**SBDS, Ribosome maturation protein SBDS in Felis catus**

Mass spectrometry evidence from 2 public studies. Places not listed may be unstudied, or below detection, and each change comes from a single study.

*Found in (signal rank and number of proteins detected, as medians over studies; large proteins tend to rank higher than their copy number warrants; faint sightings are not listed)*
- skeletal muscle; no. 540 of 2100 (1 study)
- renal medulla; no. 900 of 2400 (1 study)
- renal cortex; no. 1100 of 2600 (1 study)